## Abat (4-aminobutyrate aminotransferase, mitochondrial), Mus musculus (entries 1 to 156 of 312)

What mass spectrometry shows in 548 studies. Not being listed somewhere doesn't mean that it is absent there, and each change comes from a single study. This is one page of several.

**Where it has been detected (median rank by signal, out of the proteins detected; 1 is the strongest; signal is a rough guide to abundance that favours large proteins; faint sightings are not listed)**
midbrain | no. 65 of 5100 (1 study)
thalamus | no. 67 of 5200 (2 studies, 60 to 74)
medial forebrain bundle | no. 43 of 1500 (1 study)
brain endothelial cells | no. 75 of 4300 (5 studies, 55 to 220)
mixed forebrain culture | no. 70 of 3300 (1 study)
ventral mesencephalon | no. 48 of 1500 (1 study)
ventral tegmental area | no. 74 of 3200 (1 study)
circle of Willis | no. 90 of 4000 (1 study)
hypothalamus | no. 91 of 3900 (9 studies, middle half 53 to 160)
nucleus accumbens | no. 66 of 1700 (4 studies, 45 to 100)
Purkinje cells | no. 89 of 2600 (1 study)
caudate putamen | no. 67 of 1500 (1 study)
suprachiasmatic nucleus | no. 73 of 1500 (1 study)
spinal cord | no. 130 of 3300 (6 studies, 64 to 200)
cerebral cortex | no. 160 of 4500 (15 studies, middle half 130 to 220)
brain | no. 160 of 4300 (47 studies, middle half 110 to 260)
hippocampal CA pyramidal cell layer | no. 150 of 3800 (1 study)
corpus callosum | no. 180 of 5100 (2 studies, 110 to 260)
brainstem | no. 150 of 3300 (1 study)
striatum | no. 190 of 4700 (11 studies, middle half 84 to 200)
cerebellum | no. 170 of 3500 (12 studies, middle half 100 to 220)
prefrontal cortex | no. 220 of 5600 (4 studies, 100 to 550)
cortex | no. 150 of 2500 (5 studies, 110 to 260)
olfactory bulb | no. 190 of 3600 (3 studies, 110 to 230)
cortical GFP-negative cells | no. 200 of 3900 (2 studies, 150 to 250)
frontal cortex | no. 210 of 4200 (3 studies, 140 to 330)
hippocampus | no. 210 of 4100 (48 studies, middle half 150 to 290)
forebrain | no. 260 of 4700 (2 studies, 140 to 370)
kidney | no. 250 of 4600 (29 studies, middle half 210 to 310)
medial prefrontal cortex | no. 190 of 2400 (1 study)
dentate gyrus granule cell layer | no. 240 of 3700 (1 study)
neural retina | no. 320 of 6200 (2 studies, 240 to 400)
kidney tubules | no. 320 of 6100 (2 studies, 320 to 330)
forebrain excitatory neurons | no. 290 of 4700 (1 study)
liver | no. 300 of 4500 (97 studies, middle half 210 to 520)
cortical cultures | no. 300 of 4200 (1 study)
distal colon | no. 360 of 6000 (1 study)
hepatocytes | no. 280 of 3600 (6 studies, 180 to 1200)
cortico-hippocampal neurons | no. 290 of 3800 (1 study)
hippocampal neurons | no. 420 of 7300 (2 studies, 320 to 520)
cortical cultures (Mus musculus with Human alphaherpesvirus 1) | no. 320 of 4100 (1 study)
retina | no. 280 of 3100 (15 studies, middle half 250 to 430)
colon epithelial cells | no. 390 of 5800 (4 studies, 300 to 600)
primary neurons | no. 370 of 5000 (2 studies, 330 to 400)
orthotopic ovarian tumor | no. 160 of 930 (1 study)
primary hepatocytes | no. 390 of 4900 (2 studies, 350 to 430)
astrocytes | no. 470 of 6800 (2 studies, 43 to 890)
colon epithelium (Mus musculus with Citrobacter rodentium) | no. 470 of 6300 (1 study)
hippocampal slice culture | no. 250 of 1800 (1 study)
motor cortex | no. 270 of 2100 (1 study)
testis | no. 420 of 4800 (10 studies, middle half 360 to 610)
pancreatic islets | no. 480 of 5500 (7 studies, 220 to 640)
intestinal epithelial cells | no. 600 of 7300 (1 study)
dentate gyrus | no. 430 of 3800 (2 studies, 350 to 520)
mesangial cells | no. 440 of 3500 (1 study)
middle cerebral artery | no. 250 of 1100 (1 study)
inhibitory forebrain neurons | no. 470 of 3800 (1 study)
glomeruli | no. 790 of 9700 (1 study)
cultured hippocampal neurons | no. 550 of 4400 (1 study)
liver endothelial cells | no. 550 of 4100 (1 study)
hippocampal graft (Homo sapiens with Mus musculus) | no. 770 of 7600 (1 study)
kidney (Mus musculus with Mouse kidney parvovirus) | no. 430 of 2100 (1 study)
cortical neurons | no. 680 of 4900 (9 studies, middle half 610 to 890)
proximal colon | no. 790 of 5900 (1 study)
neural stem cells | no. 570 of 2700 (2 studies, 270 to 860)
sciatic nerve | no. 880 of 6400 (5 studies, 450 to 1600)
right atrium | no. 820 of 5500 (2 studies, 770 to 870)
left atrium | no. 810 of 5300 (2 studies, 780 to 850)
thoracic aorta | no. 1000 of 7900 (1 study)
cecum | no. 780 of 4200 (1 study)
large intestine | no. 1000 of 7300 (1 study)
cortical astrocytes | no. 750 of 3900 (2 studies, 670 to 840)
kidney glomerulus | no. 1100 of 8800 (1 study)
microglia | no. 940 of 6000 (9 studies, middle half 740 to 1100)
MIN6 cells | no. 1000 of 5600 (2 studies, 550 to 1400)
dorsal root ganglion | no. 1200 of 7900 (3 studies, 460 to 1400)
spinal cord stem cell cultures | no. 960 of 4900 (1 study)
cortical neurons (Mus musculus with West Nile virus) | no. 960 of 4800 (1 study)
aortic root | no. 690 of 2400 (1 study)
Neuro-2a cells | no. 1200 of 6900 (3 studies, 920 to 3300)
glomerulus | no. 940 of 4200 (5 studies, 650 to 2100)
cerebral microvessels | no. 710 of 2300 (1 study)
NSC-34 cells | no. 1200 of 6300 (1 study)
aorta | no. 950 of 4000 (4 studies, 730 to 2100)
superior mesenteric artery | no. 770 of 2400 (1 study)
cortical thymic epithelial cells | no. 850 of 2900 (1 study)
small intestine epithelium | no. 1000 of 4200 (2 studies, 780 to 1300)
podocytes | no. 1200 of 5500 (2 studies, 560 to 1800)
reprogrammed hepatocytes | no. 1000 of 3800 (1 study)
ileum | no. 1000 of 3800 (2 studies, 990 to 1100)
gonadal adipose tissue | no. 1400 of 6400 (1 study)
embryo head | no. 1500 of 7400 (1 study)
jejunum | no. 1200 of 4500 (4 studies, 330 to 3000)
colon | no. 1100 of 3700 (10 studies, middle half 900 to 1800)
visceral adipose tissue | no. 1500 of 6300 (2 studies, 860 to 2100)
colon enterocytes | no. 740 of 1500 (1 study)
small mesenteric artery | no. 640 of 1100 (1 study)
aortic arch | no. 870 of 1900 (2 studies, 450 to 1300)
liver sinusoidal endothelial cells | no. 1600 of 6500 (1 study)
ovary | no. 1700 of 6900 (2 studies, 1100 to 2300)
small intestine | no. 1600 of 6000 (2 studies, 1500 to 1800)
cardiomyocytes | no. 1600 of 5800 (2 studies, 1600 to 1700)
heart left ventricle | no. 1600 of 4600 (4 studies, 620 to 2200)
subcutaneous adipose tissue | no. 1800 of 6200 (2 studies, 1200 to 2400)
kidney cortex | no. 980 of 1800 (1 study)
granulosa cells | no. 1300 of 3200 (1 study)
intestine | no. 1900 of 6000 (4 studies, 730 to 3200)
lung fibroblasts | no. 2000 of 7100 (1 study)
epididymal white adipose tissue | no. 1800 of 5500 (4 studies, 1500 to 1900)
urine | no. 1100 of 2000 (1 study)
heart | no. 1700 of 4500 (21 studies, middle half 990 to 2100)
heart infarct border zone | no. 1400 of 2900 (1 study)
lymph node fibroblastic reticular cells | no. 1400 of 2800 (1 study)
oocytes | no. 1200 of 2000 (1 study)
nucleus pulposus | no. 1700 of 4300 (1 study)
neural progenitor cells | no. 2100 of 6300 (1 study)
neuroblastoma tumor | no. 2500 of 8200 (2 studies, 1700 to 3300)
cardiac outflow tract | no. 2300 of 6200 (1 study)
subcutaneous white adipose tissue | no. 2200 of 6100 (3 studies, 2000 to 3400)
cancer-associated fibroblasts | no. 2100 of 5500 (1 study)
liver-recruited macrophages | no. 2000 of 4600 (1 study)
calvarial osteoblasts | no. 2100 of 4800 (1 study)
sperm | no. 2000 of 4600 (2 studies, 2000 to 2100)
spinal cord macrophages | no. 2800 of 8400 (1 study)
colon (Mus musculus with Citrobacter rodentium) | no. 2100 of 4700 (1 study)
cultured microglia | no. 2600 of 7000 (1 study)
skeletal muscle | no. 2300 of 5200 (4 studies, 970 to 4400)
thymus | no. 2900 of 7900 (2 studies, 2400 to 3400)
gonadal white adipocytes | no. 2900 of 7600 (1 study)
fibroblasts | no. 2900 of 7900 (1 study)
right ventricle | no. 2400 of 4900 (3 studies, 1700 to 2500)
fetal liver HSPCs | no. 2100 of 3800 (1 study)
left ventricle | no. 2400 of 4900 (4 studies, 1700 to 2400)
stomach | no. 3000 of 7700 (3 studies, 2800 to 3600)
lens | no. 1900 of 3100 (2 studies, 1800 to 2000)
quadriceps muscle | no. 2400 of 4200 (2 studies, 1800 to 3000)
spleen | no. 3300 of 8200 (6 studies, 1500 to 3700)
spermatogonia | no. 3300 of 7300 (1 study)
sublingual gland | no. 2400 of 3900 (1 study)
pancreas | no. 3400 of 7400 (2 studies, 3300 to 3600)
submandibular gland | no. 2400 of 3600 (1 study)
round spermatids | no. 3100 of 6100 (2 studies, 1500 to 4800)
spinal cord neural stem cells | no. 3100 of 5400 (1 study)
B16 cells | no. 3200 of 5600 (1 study)
glomerular endothelial cells | no. 2700 of 4000 (1 study)
soleus muscle | no. 3100 of 4800 (5 studies, 1800 to 3400)
lung tumor | no. 3400 of 5500 (1 study)
N9 microglia | no. 3600 of 6300 (1 study)
bone marrow | no. 3700 of 6200 (1 study)
brown adipose tissue | no. 3900 of 7000 (2 studies, 3600 to 4200)
B16-F10 cells | no. 4100 of 7400 (1 study)
pancreatic epithelial cells | no. 3500 of 5400 (1 study)
lung | no. 4200 of 7400 (8 studies, middle half 3700 to 4700)
diaphragm | no. 4000 of 6100 (1 study)
skin fibroblasts | no. 3700 of 5400 (1 study)
embryonic stem cells | no. 4500 of 7200 (1 study)